# Small monomeric GTPase (RAB27A), Bos taurus

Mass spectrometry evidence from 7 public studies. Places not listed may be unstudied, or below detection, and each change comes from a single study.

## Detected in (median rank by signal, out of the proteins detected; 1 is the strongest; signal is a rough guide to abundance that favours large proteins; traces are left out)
milk somatic cells — no. 430 of 1500 (1 study)
anterior pituitary — no. 710 of 3800 (1 study)
8-12 cell embryo — no. 540 of 1600 (1 study)
embryo — no. 600 of 1700 (1 study)
4-6 cell embryo — no. 580 of 1600 (1 study)
myoblasts — no. 2500 of 4800 (1 study)
granulosa cells — no. 2600 of 4100 (1 study)
arcuate nucleus — no. 2700 of 4300 (1 study)

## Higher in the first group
conventional differentiation medium vs undifferentiated myoblasts in myoblast medium [primary bovine myoblast lines derived from skeletal muscle and expanded in culture]: 1.8× (n=2)

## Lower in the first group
blastocyst vs 8-12 cell stage [pools of 4 in vivo-developed embryos from Holstein donor cows]: quantified only in 8-12 cell (n=4)